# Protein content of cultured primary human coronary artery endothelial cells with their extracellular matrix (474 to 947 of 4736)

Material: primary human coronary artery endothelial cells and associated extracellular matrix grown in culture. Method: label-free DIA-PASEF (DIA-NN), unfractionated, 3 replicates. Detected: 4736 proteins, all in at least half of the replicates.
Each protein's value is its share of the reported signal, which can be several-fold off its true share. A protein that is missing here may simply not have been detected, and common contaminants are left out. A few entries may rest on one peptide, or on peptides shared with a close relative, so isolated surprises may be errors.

PLIN3 – Perilipin-3; 0.043%
CCN1 – CCN family member 1; 0.043%
DAB2 – Disabled homolog 2; 0.043%
DBNL – Drebrin-like protein; 0.043%
ACADVL – Very long-chain specific acyl-CoA dehydrogenase, mitochondrial; 0.043%
EIF4E – Eukaryotic translation initiation factor 4E; 0.043%
MAT2A – S-adenosylmethionine synthase isoform type-2; 0.043%
MAPRE1 – Microtubule-associated protein RP/EB family member 1; 0.043%
RPL38 – Large ribosomal subunit protein eL38; 0.043%
PSMC6 – 26S proteasome regulatory subunit 10B; 0.043%
NAMPT – Nicotinamide phosphoribosyltransferase; 0.043%
TXNDC9 – Thioredoxin domain-containing protein 9; 0.043%
IMPDH2 – Inosine-5'-monophosphate dehydrogenase 2; 0.043%
MCAM – Cell surface glycoprotein MUC18; 0.042%
EIF2S1 – Eukaryotic translation initiation factor 2 subunit 1; 0.042%
SCP2 – Sterol carrier protein 2; 0.042%
SKP1 – S-phase kinase-associated protein 1; 0.042%
RPS27A – Ubiquitin-ribosomal protein eS31 fusion protein; 0.042%
UCHL3 – Ubiquitin carboxyl-terminal hydrolase isozyme L3; 0.042%
CLIC4 – Chloride intracellular channel protein 4; 0.042%
HADHA – Trifunctional enzyme subunit alpha, mitochondrial; 0.042%
CBR3/CBR1 – Carbonyl reductase [NADPH] 3; 0.042%
UGP2 – UTP--glucose-1-phosphate uridylyltransferase; 0.042%
FLNC – Filamin-C; 0.041%
PSMA2 – Proteasome subunit alpha type-2; 0.041%
HNRNPH2 – Heterogeneous nuclear ribonucleoprotein H2; 0.041%
CLTB – Clathrin light chain B; 0.041%
DECR1 – 2,4-dienoyl-CoA reductase [(3E)-enoyl-CoA-producing], mitochondrial; 0.041%
ELAVL1 – ELAV-like protein 1; 0.041%
PGD – 6-phosphogluconate dehydrogenase, decarboxylating; 0.041%
PDCD5 – Programmed cell death protein 5; 0.041%
WDR77 – Methylosome protein WDR77; 0.041%
CS – Citrate synthase, mitochondrial; 0.041%
CNBP – CCHC-type zinc finger nucleic acid binding protein; 0.041%
ANXA7 – Annexin A7; 0.04%
LMNB1 – Lamin-B1; 0.04%
SHMT2 – Serine hydroxymethyltransferase, mitochondrial; 0.04%
NASP – Nuclear autoantigenic sperm protein; 0.04%
DARS1 – Aspartate--tRNA ligase, cytoplasmic; 0.04%
RUVBL2 – RuvB-like 2; 0.04%
ANP32B – Acidic leucine-rich nuclear phosphoprotein 32 family member B; 0.04%
FBLN1 – Fibulin-1; 0.04%
COTL1 – Coactosin-like protein; 0.04%
PABPC4 – Polyadenylate-binding protein 4; 0.04%
RPS13 – Small ribosomal subunit protein uS15; 0.04%
MTHFD1 – C-1-tetrahydrofolate synthase, cytoplasmic; 0.039%
JPT2 – Jupiter microtubule associated homolog 2; 0.039%
HNRNPA0 – Heterogeneous nuclear ribonucleoprotein A0; 0.039%
CRIP2 – Cysteine-rich protein 2; 0.039%
PRKAR1A – cAMP-dependent protein kinase type I-alpha regulatory subunit; 0.039%
RANBP1 – Ran-specific GTPase-activating protein; 0.039%
MTPN – Myotrophin; 0.039%
PSMD11 – 26S proteasome non-ATPase regulatory subunit 11; 0.039%
CDC37 – Hsp90 co-chaperone Cdc37; 0.039%
YBX3 – Y-box-binding protein 3; 0.039%
SPTAN1 – Spectrin alpha chain, non-erythrocytic 1; 0.039%
EEF1G – Elongation factor 1-gamma; 0.039%
PAICS – Bifunctional phosphoribosylaminoimidazole carboxylase/phosphoribosylaminoimidazole succinocarboxamide synthetase; 0.039%
PSMD2 – 26S proteasome non-ATPase regulatory subunit 2; 0.039%
EIF3G – Eukaryotic translation initiation factor 3 subunit G; 0.039%
PCNP – PEST proteolytic signal-containing nuclear protein; 0.039%
PEPD – Xaa-Pro dipeptidase; 0.038%
HSPG2 – Basement membrane-specific heparan sulfate proteoglycan core protein; 0.038%
PFN2 – Profilin; 0.038%
PCMT1 – Protein-L-isoaspartate(D-aspartate) O-methyltransferase; 0.038%
OAT – Ornithine aminotransferase, mitochondrial; 0.038%
RANGAP1 – Ran GTPase-activating protein 1; 0.038%
RPS11 – Small ribosomal subunit protein uS17; 0.038%
PPP1R7 – Protein phosphatase 1 regulatory subunit 7; 0.038%
CD2AP – CD2-associated protein; 0.037%
NDUFS8 – NADH dehydrogenase [ubiquinone] iron-sulfur protein 8, mitochondrial; 0.037%
ADK – Adenosine kinase; 0.037%
OSTF1 – Osteoclast-stimulating factor 1; 0.037%
HARS1/HARS2 – Histidine--tRNA ligase, cytoplasmic; 0.037%
RTRAF – RNA transcription, translation and transport factor protein; 0.037%
DDAH2 – Putative hydrolase DDAH2; 0.037%
UGDH – UDP-glucose 6-dehydrogenase; 0.037%
TRIM28 – Transcription intermediary factor 1-beta; 0.037%
LRRC47 – Leucine-rich repeat-containing protein 47; 0.037%
ATIC – Bifunctional purine biosynthesis protein ATIC; 0.036%
ITGAV – Integrin alpha-V; 0.036%
RPS4X – Small ribosomal subunit protein eS4, X isoform; 0.036%
YBX1 – Y-box-binding protein 1; 0.036%
RPS2 – Small ribosomal subunit protein uS5; 0.036%
GALK1 – Galactokinase; 0.036%
NUDC – Nuclear migration protein nudC; 0.036%
CORO1B – Coronin-1B; 0.036%
KARS1 – Lysine--tRNA ligase; 0.036%
PPA1 – Inorganic pyrophosphatase; 0.036%
RDX – Radixin; 0.036%
TUBB2A – Tubulin beta-2A chain; 0.036%
CCDC124 – Coiled-coil domain-containing protein 124; 0.036%
HEBP2 – Heme-binding protein 2; 0.036%
GAA – Lysosomal alpha-glucosidase; 0.036%
PLOD2 – Procollagen-lysine,2-oxoglutarate 5-dioxygenase 2; 0.036%
PSMC2 – 26S proteasome regulatory subunit 7; 0.036%
SAFB2/SAFB – Scaffold attachment factor B2; 0.035%
COX5B – Cytochrome c oxidase subunit 5B, mitochondrial; 0.035%
CYCS – Cytochrome c; 0.035%
GNB2 – Guanine nucleotide-binding protein G(I)/G(S)/G(T) subunit beta-2; 0.035%
FDXR – NADPH:adrenodoxin oxidoreductase, mitochondrial; 0.035%
SLIRP – SRA stem-loop-interacting RNA-binding protein, mitochondrial; 0.035%
LIMS1 – LIM and senescent cell antigen-like-containing domain protein 1; 0.035%
EIF3J – Eukaryotic translation initiation factor 3 subunit J; 0.035%
FKBP9 – Peptidyl-prolyl cis-trans isomerase FKBP9; 0.035%
DNAJB4 – DnaJ homolog subfamily B member 4; 0.035%
VBP1 – Prefoldin subunit 3; 0.035%
CNN3/CNN2 – Calponin-3; 0.035%
KHSRP – Far upstream element-binding protein 2; 0.035%
IDH2 – Isocitrate dehydrogenase [NADP], mitochondrial; 0.035%
RPL36 – Large ribosomal subunit protein eL36; 0.035%
ANXA11 – Annexin A11; 0.035%
BAG2 – BAG family molecular chaperone regulator 2; 0.035%
RPL19 – Large ribosomal subunit protein eL19; 0.035%
DDX1 – ATP-dependent RNA helicase DDX1; 0.035%
BOLA2 – BolA-like protein 2; 0.035%
EIF3F – Eukaryotic translation initiation factor 3 subunit F; 0.035%
VCAN – Versican core protein; 0.034%
CAPNS1 – Calpain small subunit 1; 0.034%
GGH – Gamma-glutamyl hydrolase; 0.034%
DDX17 – Probable ATP-dependent RNA helicase DDX17; 0.034%
ILF3 – Interleukin enhancer-binding factor 3; 0.034%
CAVIN3 – Caveolae-associated protein 3; 0.034%
DDOST – Dolichyl-diphosphooligosaccharide--protein glycosyltransferase 48 kDa subunit; 0.034%
PROCR – Endothelial protein C receptor; 0.034%
APMAP – Adipocyte plasma membrane-associated protein; 0.034%
PEBP1 – Phosphatidylethanolamine-binding protein 1; 0.034%
PSME3 – Proteasome activator complex subunit 3; 0.034%
BSG – Basigin; 0.034%
ELOC – Elongin-C; 0.033%
AKR1C3 – Aldo-keto reductase family 1 member C3; 0.033%
SH3GL1 – Endophilin-A2; 0.033%
RTN4 – Reticulon-4; 0.033%
DNM1L – Dynamin-1-like protein; 0.033%
CASP6 – Caspase-6; 0.033%
ELOB – Elongin-B; 0.033%
ACTR1B/ACTR1A – Beta-centractin; 0.033%
RPS29 – Small ribosomal subunit protein uS14; 0.033%
PRPF40A – Pre-mRNA-processing factor 40 homolog A; 0.033%
S100A6 – Protein S100-A6; 0.033%
LXN – Latexin; 0.033%
NCAPH – Condensin complex subunit 2; 0.032%
GPX4 – Phospholipid hydroperoxide glutathione peroxidase GPX4; 0.032%
AFM – Afamin; 0.032%
NUFIP2 – FMR1-interacting protein NUFIP2; 0.032%
ACADM – Medium-chain specific acyl-CoA dehydrogenase, mitochondrial; 0.032%
SP100 – Nuclear autoantigen Sp-100; 0.032%
GOT1 – Aspartate aminotransferase, cytoplasmic; 0.032%
SNX12 – Sorting nexin-12; 0.032%
PAPSS1/PAPSS2 – Bifunctional 3'-phosphoadenosine 5'-phosphosulfate synthase 1; 0.032%
PPT1 – Palmitoyl-protein thioesterase 1; 0.032%
DCTN3 – Dynactin subunit 3; 0.032%
PACSIN2 – Protein kinase C and casein kinase substrate in neurons protein 2; 0.032%
HNRNPF – Heterogeneous nuclear ribonucleoprotein F; 0.032%
TRA2B – Transformer-2 protein homolog beta; 0.032%
FSTL1 – Follistatin-related protein 1; 0.031%
GLB1 – Beta-galactosidase; 0.031%
SEPTIN9 – Septin-9; 0.031%
ZNF185 – Zinc finger protein 185; 0.031%
RTCB – RNA-splicing ligase RtcB homolog; 0.031%
TRA2A – Transformer-2 protein homolog alpha; 0.031%
CCAR2 – Cell cycle and apoptosis regulator protein 2; 0.031%
HNRNPUL2 – Heterogeneous nuclear ribonucleoprotein U-like protein 2; 0.031%
CNDP2 – Cytosolic non-specific dipeptidase; 0.031%
DYNC1LI2 – Cytoplasmic dynein 1 light intermediate chain 2; 0.031%
TBCB – Tubulin-folding cofactor B; 0.031%
RBM3 – RNA-binding protein 3; 0.031%
DYNLL1 – Dynein light chain 1, cytoplasmic; 0.031%
SUGT1 – Protein SGT1 homolog; 0.031%
PCYT1A – Choline-phosphate cytidylyltransferase A; 0.031%
NUDT21 – Cleavage and polyadenylation specificity factor subunit 5; 0.03%
SH3BGRL – Adapter SH3BGRL; 0.03%
TAF15 – TATA-binding protein-associated factor 2N; 0.03%
GSS – Glutathione synthetase; 0.03%
CAPRIN1 – Caprin-1; 0.03%
RPL23 – Large ribosomal subunit protein uL14; 0.03%
CIAPIN1 – Anamorsin; 0.03%
SRRT – Serrate RNA effector molecule homolog; 0.03%
NDUFA2 – NADH dehydrogenase [ubiquinone] 1 alpha subcomplex subunit 2; 0.03%
SNX1 – Sorting nexin-1; 0.03%
PPP1CC/PPP1CA/PPP1CB – Serine/threonine-protein phosphatase PP1-gamma catalytic subunit; 0.03%
DAZAP1 – DAZ-associated protein 1; 0.03%
FHL1 – Four and a half LIM domains protein 1; 0.03%
PGAM1 – Phosphoglycerate mutase 1; 0.03%
SERPINF1 – Pigment epithelium-derived factor; 0.03%
EDF1 – Endothelial differentiation-related factor 1; 0.03%
SAFB – Scaffold attachment factor B1; 0.03%
EEA1 – Early endosome antigen 1; 0.029%
PFDN5 – Prefoldin subunit 5; 0.029%
DYNC1LI1 – Cytoplasmic dynein 1 light intermediate chain 1; 0.029%
RRBP1 – Ribosome-binding protein 1; 0.029%
PNPO – Pyridoxine-5'-phosphate oxidase; 0.029%
GSR – Glutathione reductase, mitochondrial; 0.029%
PRMT1 – Protein arginine N-methyltransferase 1; 0.029%
EWSR1 – RNA-binding protein EWS; 0.029%
PLD3 – 5'-3' exonuclease PLD3; 0.029%
RPL7A – Large ribosomal subunit protein eL8; 0.029%
DLST – Dihydrolipoyllysine-residue succinyltransferase component of 2-oxoglutarate dehydrogenase complex, mitochondrial; 0.029%
COPB2 – Coatomer subunit beta'; 0.029%
CLEC3B – Tetranectin; 0.029%
NDUFS3 – NADH dehydrogenase [ubiquinone] iron-sulfur protein 3, mitochondrial; 0.029%
H3-7 – Histone H3-7; 0.029%
EIF3B – Eukaryotic translation initiation factor 3 subunit B; 0.029%
FARSB – Phenylalanine--tRNA ligase beta subunit; 0.029%
BAX – Apoptosis regulator BAX; 0.029%
S100A16 – Protein S100-A16; 0.029%
ATP5ME – ATP synthase F(0) complex subunit e, mitochondrial; 0.029%
SH3GLB1 – Endophilin-B1; 0.029%
PSMD7 – 26S proteasome non-ATPase regulatory subunit 7; 0.029%
PSMB1 – Proteasome subunit beta type-1; 0.028%
NCK1 – SH2/SH3 adapter protein NCK1; 0.028%
SEC31A – Protein transport protein Sec31A; 0.028%
SGSH – N-sulphoglucosamine sulphohydrolase; 0.028%
ILF2 – Interleukin enhancer-binding factor 2; 0.028%
ECHS1 – Enoyl-CoA hydratase, mitochondrial; 0.028%
KHDRBS1 – KH domain-containing, RNA-binding, signal transduction-associated protein 1; 0.028%
LRRC59 – Leucine-rich repeat-containing protein 59; 0.028%
BCLAF1 – Bcl-2-associated transcription factor 1; 0.028%
CAP2/CAP1 – Adenylyl cyclase-associated protein 2; 0.028%
ACTR2 – Actin-related protein 2; 0.028%
PCNA – Proliferating cell nuclear antigen; 0.028%
RAD23A/RAD23B – UV excision repair protein RAD23 homolog A; 0.028%
PSMD13 – 26S proteasome non-ATPase regulatory subunit 13; 0.028%
ATAD3A – ATPase family AAA domain-containing protein 3A; 0.028%
ACIN1 – Apoptotic chromatin condensation inducer in the nucleus; 0.028%
VPS29 – Vacuolar protein sorting-associated protein 29; 0.028%
AAMDC – Mth938 domain-containing protein; 0.028%
PIR – Pirin; 0.028%
GPI – Glucose-6-phosphate isomerase; 0.028%
ECH1 – Delta(3,5)-Delta(2,4)-dienoyl-CoA isomerase, mitochondrial; 0.028%
HSD17B4 – Peroxisomal multifunctional enzyme type 2; 0.028%
BLVRA – Biliverdin reductase A; 0.028%
DDB1 – DNA damage-binding protein 1; 0.027%
COPS5 – COP9 signalosome complex subunit 5; 0.027%
LMAN2L – VIP36-like protein; 0.027%
MGP – Matrix Gla protein; 0.027%
PAFAH1B1 – Platelet-activating factor acetylhydrolase IB subunit beta; 0.027%
UBE2D3 – Ubiquitin-conjugating enzyme E2 D3; 0.027%
HYI – Putative hydroxypyruvate isomerase; 0.027%
CZIB – CXXC motif containing zinc binding protein; 0.027%
TAX1BP3 – Tax1-binding protein 3; 0.027%
AIMP1 – Aminoacyl tRNA synthase complex-interacting multifunctional protein 1; 0.027%
PDHB – Pyruvate dehydrogenase E1 component subunit beta, mitochondrial; 0.027%
CTPS1 – CTP synthase 1; 0.027%
RPS5 – Small ribosomal subunit protein uS7; 0.027%
CCDC50 – Coiled-coil domain-containing protein 50; 0.027%
LAMB1 – Laminin subunit beta-1; 0.027%
SNRPA1 – U2 small nuclear ribonucleoprotein A'; 0.027%
PALMD – Palmdelphin; 0.027%
KLC1 – Kinesin light chain 1; 0.027%
NARS1 – Asparagine--tRNA ligase, cytoplasmic; 0.026%
ACAA2 – 3-ketoacyl-CoA thiolase, mitochondrial; 0.026%
NQO1 – NAD(P)H dehydrogenase [quinone] 1; 0.026%
HADH – Hydroxyacyl-coenzyme A dehydrogenase, mitochondrial; 0.026%
PMM2 – Phosphomannomutase 2; 0.026%
SF3A3 – Splicing factor 3A subunit 3; 0.026%
HMGA1 – High mobility group protein HMG-I/HMG-Y; 0.026%
USP14 – Ubiquitin carboxyl-terminal hydrolase 14; 0.026%
TFG – Protein TFG; 0.026%
UROD – Uroporphyrinogen decarboxylase; 0.026%
PRPF19 – Pre-mRNA-processing factor 19; 0.026%
YARS1 – Tyrosine--tRNA ligase, cytoplasmic; 0.026%
EHD4 – EH domain-containing protein 4; 0.026%
PFDN1 – Prefoldin subunit 1; 0.026%
CHCHD2 – Coiled-coil-helix-coiled-coil-helix domain-containing protein 2; 0.026%
GART – Trifunctional purine biosynthetic protein adenosine-3; 0.026%
GLRX – Glutaredoxin-1; 0.026%
GYG1 – Glycogenin-1; 0.026%
PSMD1 – 26S proteasome non-ATPase regulatory subunit 1; 0.026%
RAP1GDS1 – Rap1 GTPase-GDP dissociation stimulator 1; 0.026%
PPP1R12A – Protein phosphatase 1 regulatory subunit 12A; 0.026%
COLGALT1 – Procollagen galactosyltransferase 1; 0.025%
CBR1 – Carbonyl reductase [NADPH] 1; 0.025%
MYLK3 – Myosin light chain kinase 3; 0.025%
PSIP1/HDGF/HDGFL2/… – PC4 and SFRS1-interacting protein; 0.025%
CAST – Calpastatin; 0.025%
RBM4B/RBM4 – RNA-binding protein 4B; 0.025%
RPN1 – Dolichyl-diphosphooligosaccharide--protein glycosyltransferase subunit 1; 0.025%
CDC5L – Cell division cycle 5-like protein; 0.025%
ANPEP – Aminopeptidase N; 0.025%
LYPLA1 – Acyl-protein thioesterase 1; 0.025%
P4HA1 – Prolyl 4-hydroxylase subunit alpha-1; 0.025%
CHMP1B – Charged multivesicular body protein 1b; 0.025%
COX6B1 – Cytochrome c oxidase subunit 6B1; 0.025%
ENAH – Protein enabled homolog; 0.025%
LYPLA2 – Acyl-protein thioesterase 2; 0.025%
ESD – S-formylglutathione hydrolase; 0.025%
CPSF6 – Cleavage and polyadenylation specificity factor subunit 6; 0.025%
NEU1 – Sialidase-1; 0.025%
AHSA1 – Activator of 90 kDa heat shock protein ATPase homolog 1; 0.025%
NEDD8 – Ubiquitin-like protein NEDD8; 0.025%
NECAP2 – Adaptin ear-binding coat-associated protein 2; 0.025%
TSG101 – Tumor susceptibility gene 101 protein; 0.025%
PPP2CB/PPP2CA – Serine/threonine-protein phosphatase 2A catalytic subunit beta isoform; 0.025%
LSM7 – U6 snRNA-associated Sm-like protein LSm7; 0.025%
MPST – 3-mercaptopyruvate sulfurtransferase; 0.024%
ETHE1 – Persulfide dioxygenase ETHE1, mitochondrial; 0.024%
CRK – Adapter molecule crk; 0.024%
ATP6V1A – V-type proton ATPase catalytic subunit A; 0.024%
EIF4A2 – Eukaryotic initiation factor 4A-II; 0.024%
MESD – LRP chaperone MESD; 0.024%
QDPR – Dihydropteridine reductase; 0.024%
SARS1 – Serine--tRNA ligase, cytoplasmic; 0.024%
OCIAD1 – OCIA domain-containing protein 1; 0.024%
PCBD1 – Pterin-4-alpha-carbinolamine dehydratase; 0.024%
FUBP3 – Far upstream element-binding protein 3; 0.024%
EIF3I – Eukaryotic translation initiation factor 3 subunit I; 0.024%
SSR1 – Translocon-associated protein subunit alpha; 0.024%
DDX6 – Probable ATP-dependent RNA helicase DDX6; 0.024%
AKAP12 – A-kinase anchor protein 12; 0.024%
RPS26 – Small ribosomal subunit protein eS26; 0.024%
HSPH1 – Heat shock protein 105 kDa; 0.024%
AP2B1/AP1B1 – AP-2 complex subunit beta; 0.024%
HCLS1 – Hematopoietic lineage cell-specific protein; 0.024%
UQCRC2 – Cytochrome b-c1 complex subunit 2, mitochondrial; 0.024%
TMED10 – Transmembrane emp24 domain-containing protein 10; 0.024%
QKI – KH domain-containing RNA-binding protein QKI; 0.024%
IGF2BP2 – Insulin-like growth factor 2 mRNA-binding protein 2; 0.024%
MACROH2A1 – Core histone macro-H2A.1; 0.024%
DNAJB11 – DnaJ homolog subfamily B member 11; 0.024%
NAGK – N-acetyl-D-glucosamine kinase; 0.024%
TGFB1I1 – Transforming growth factor beta-1-induced transcript 1 protein; 0.024%
EIF4G2 – Eukaryotic translation initiation factor 4 gamma 2; 0.023%
PSPC1 – Paraspeckle component 1; 0.023%
AHNAK2 – Protein AHNAK2; 0.023%
SRRM2 – Serine/arginine repetitive matrix protein 2; 0.023%
PTPN1 – Tyrosine-protein phosphatase non-receptor type 1; 0.023%
SLC25A5/SLC25A6 – ADP/ATP translocase 2; 0.023%
H2AZ1/H2AZ2 – Histone H2A.Z; 0.023%
HSP90AB2P – Putative heat shock protein HSP 90-beta 2; 0.023%
CLNS1A – Methylosome subunit pICln; 0.023%
MMP14 – Matrix metalloproteinase-14; 0.023%
PSMA3 – Proteasome subunit alpha type-3; 0.023%
PBDC1 – Protein PBDC1; 0.023%
SUCLG2 – Succinate--CoA ligase [GDP-forming] subunit beta, mitochondrial; 0.023%
CBFB – Core-binding factor subunit beta; 0.023%
PDCD10 – Programmed cell death protein 10; 0.023%
GFUS – GDP-L-fucose synthase; 0.023%
BUB3 – Mitotic checkpoint protein BUB3; 0.023%
GCLM – Glutamate--cysteine ligase regulatory subunit; 0.023%
MT2A/MT1E/MT1X – Metallothionein-2; 0.023%
PDIA5 – Protein disulfide-isomerase A5; 0.023%
NDUFB10 – NADH dehydrogenase [ubiquinone] 1 beta subcomplex subunit 10; 0.023%
PSMB4 – Proteasome subunit beta type-4; 0.023%
ARPC1A – Actin-related protein 2/3 complex subunit 1A; 0.023%
DNAJB1/DNAJB4 – DnaJ homolog subfamily B member 1; 0.023%
POSTN – Periostin; 0.023%
COPZ1 – Coatomer subunit zeta-1; 0.023%
DFFA – DNA fragmentation factor subunit alpha; 0.023%
CAT – Catalase; 0.023%
HEBP1 – Heme-binding protein 1; 0.023%
NMT1 – Glycylpeptide N-tetradecanoyltransferase 1; 0.023%
CDK17 – Cyclin-dependent kinase 17; 0.023%
PAK2 – Serine/threonine-protein kinase PAK 2; 0.023%
PPP2R2A – Serine/threonine-protein phosphatase 2A 55 kDa regulatory subunit B alpha isoform; 0.023%
LUM – Lumican; 0.022%
HMGB1 – High mobility group protein B1; 0.022%
ACP1 – Low molecular weight phosphotyrosine protein phosphatase; 0.022%
IMPA1 – Inositol monophosphatase 1; 0.022%
LAMC1 – Laminin subunit gamma-1; 0.022%
SF3B2 – Splicing factor 3B subunit 2; 0.022%
COPE – Coatomer subunit epsilon; 0.022%
RTF1 – RNA polymerase-associated protein RTF1 homolog; 0.022%
UBL4A – Ubiquitin-like protein 4A; 0.022%
TIGAR – Fructose-2,6-bisphosphatase TIGAR; 0.022%
DNAJC8 – DnaJ homolog subfamily C member 8; 0.022%
SUMO2 – Small ubiquitin-related modifier 2; 0.022%
FAM114A1 – Protein NOXP20; 0.022%
ADSS2 – Adenylosuccinate synthetase isozyme 2; 0.022%
GCSH – Glycine cleavage system H protein, mitochondrial; 0.022%
ACLY – ATP-citrate synthase; 0.022%
NUCB1 – Nucleobindin-1; 0.022%
MCTS1 – Malignant T-cell-amplified sequence 1; 0.022%
RBM14 – RNA-binding protein 14; 0.022%
RCC2 – Protein RCC2; 0.022%
ENY2 – Transcription and mRNA export factor ENY2; 0.022%
CSDE1 – Cold shock domain-containing protein E1; 0.022%
NONO – Non-POU domain-containing octamer-binding protein; 0.022%
NUDCD2 – NudC domain-containing protein 2; 0.022%
RPL27A – Large ribosomal subunit protein uL15; 0.022%
HDAC1/HDAC2 – Histone deacetylase 1; 0.022%
SWAP70 – Switch-associated protein 70; 0.022%
NIT2 – Omega-amidase NIT2; 0.022%
SDHA – Succinate dehydrogenase [ubiquinone] flavoprotein subunit, mitochondrial; 0.022%
PSMB5 – Proteasome subunit beta type-5; 0.022%
BTF3 – Transcription factor BTF3; 0.022%
PUF60 – Poly(U)-binding-splicing factor PUF60; 0.021%
PSPH – Phosphoserine phosphatase; 0.021%
ZRANB2 – Zinc finger Ran-binding domain-containing protein 2; 0.021%
COPS4 – COP9 signalosome complex subunit 4; 0.021%
UBE2M – NEDD8-conjugating enzyme Ubc12; 0.021%
CRTAP – Cartilage-associated protein; 0.021%
DR1 – Protein Dr1; 0.021%
SNRPB2/SNRPA – U2 small nuclear ribonucleoprotein B''; 0.021%
PRPS2/PRPS1 – Ribose-phosphate pyrophosphokinase 2; 0.021%
SNCA – Alpha-synuclein; 0.021%
SEC23A/SEC23B – Protein transport protein Sec23A; 0.021%
EIF3K – Eukaryotic translation initiation factor 3 subunit K; 0.021%
NAPG – Gamma-soluble NSF attachment protein; 0.021%
ATP6V1B2 – V-type proton ATPase subunit B, brain isoform; 0.021%
NAPA – Alpha-soluble NSF attachment protein; 0.021%
NUP54 – Nucleoporin p54; 0.021%
DIABLO – Diablo IAP-binding mitochondrial protein; 0.021%
PPP1R18 – Phostensin; 0.021%
IMMT – MICOS complex subunit MIC60; 0.021%
PSMD5 – 26S proteasome non-ATPase regulatory subunit 5; 0.021%
DDX21 – Nucleolar RNA helicase 2; 0.021%
ACOT13 – Acyl-coenzyme A thioesterase 13; 0.021%
TRMT112 – Multifunctional methyltransferase subunit TRM112-like protein; 0.021%
CEP170 – Centrosomal protein of 170 kDa; 0.021%
H1-4/H1-3/H1-2 – Histone H1.4; 0.021%
NPC2 – NPC intracellular cholesterol transporter 2; 0.021%
TOLLIP – Toll-interacting protein; 0.02%
PTX3 – Pentraxin-related protein PTX3; 0.02%
DNAJC3 – DnaJ homolog subfamily C member 3; 0.02%
U2AF1 – Splicing factor U2AF 35 kDa subunit; 0.02%
NDUFB4 – NADH dehydrogenase [ubiquinone] 1 beta subcomplex subunit 4; 0.02%
ZPR1 – Zinc finger protein ZPR1; 0.02%
COPG1 – Coatomer subunit gamma-1; 0.02%
AKT1S1 – Proline-rich AKT1 substrate 1; 0.02%
RAB11B – Ras-related protein Rab-11B; 0.02%
PEA15 – Astrocytic phosphoprotein PEA-15; 0.02%
RPA3 – Replication protein A 14 kDa subunit; 0.02%
PFKP – ATP-dependent 6-phosphofructokinase, platelet type; 0.02%
MAPK1 – Mitogen-activated protein kinase 1; 0.02%
IRF2BPL – Probable E3 ubiquitin-protein ligase IRF2BPL; 0.02%
TMSB4X – Thymosin beta-4; 0.02%
F9 – Coagulation factor IX; 0.02%
STRBP – Spermatid perinuclear RNA-binding protein; 0.02%
ENSA/ARPP19 – Alpha-endosulfine; 0.02%
LAMTOR5 – Ragulator complex protein LAMTOR5; 0.02%
GRHPR – Glyoxylate reductase/hydroxypyruvate reductase; 0.02%
H2AC4/H2AC25/H2AC6 – Histone H2A type 1-B/E; 0.02%
FKBP14 – Peptidyl-prolyl cis-trans isomerase FKBP14; 0.02%
DDT – D-dopachrome decarboxylase; 0.02%
LUC7L2 – Putative RNA-binding protein Luc7-like 2; 0.02%
LRPAP1 – Alpha-2-macroglobulin receptor-associated protein; 0.02%
MMRN2 – Multimerin-2; 0.02%
ADPRS – ADP-ribosylhydrolase ARH3; 0.02%
SNX2 – Sorting nexin-2; 0.02%
NDUFA13 – NADH dehydrogenase [ubiquinone] 1 alpha subcomplex subunit 13; 0.02%
COX5A – Cytochrome c oxidase subunit 5A, mitochondrial; 0.02%
APOE – Apolipoprotein E; 0.02%
EIF4B – Eukaryotic translation initiation factor 4B; 0.02%
MAP1S – Microtubule-associated protein 1S; 0.02%
NDUFS1 – NADH-ubiquinone oxidoreductase 75 kDa subunit, mitochondrial; 0.02%
AGRN – Agrin; 0.02%
CSNK2A1 – Casein kinase II subunit alpha; 0.02%
CIRBP – Cold-inducible RNA-binding protein; 0.02%
MYCBP – c-Myc-binding protein; 0.019%
TIMM8A – Mitochondrial import inner membrane translocase subunit Tim8 A; 0.019%
AIP – AH receptor-interacting protein; 0.019%
SDCBP – Syntenin-1; 0.019%
NUCB2 – Nucleobindin-2; 0.019%
RBX1 – E3 ubiquitin-protein ligase RBX1; 0.019%
OTUB1 – Ubiquitin thioesterase OTUB1; 0.019%
PLCH1 – 1-phosphatidylinositol 4,5-bisphosphate phosphodiesterase eta-1; 0.019%
DUSP3 – Dual specificity protein phosphatase 3; 0.019%
CARHSP1 – Calcium-regulated heat-stable protein 1; 0.019%
IQGAP1 – Ras GTPase-activating-like protein IQGAP1; 0.019%
MRPL17 – Large ribosomal subunit protein bL17m; 0.019%
GNAI2 – Guanine nucleotide-binding protein G(i) subunit alpha-2; 0.019%
HGS – Hepatocyte growth factor-regulated tyrosine kinase substrate; 0.019%
FKBP4 – Peptidyl-prolyl cis-trans isomerase FKBP4; 0.019%
SEPTIN10 – Septin-10; 0.019%
GIMAP4 – GTPase IMAP family member 4; 0.019%
KPNB1 – Importin subunit beta-1; 0.019%
CD59 – CD59 glycoprotein; 0.019%
IGF2 – Insulin-like growth factor 2; 0.019%
FH – Fumarate hydratase, mitochondrial; 0.019%
SSRP1 – FACT complex subunit SSRP1; 0.019%
NPLOC4 – Nuclear protein localization protein 4 homolog; 0.019%
CBX3 – Chromobox protein homolog 3; 0.019%
SGTA – Small glutamine-rich tetratricopeptide repeat-containing protein alpha; 0.019%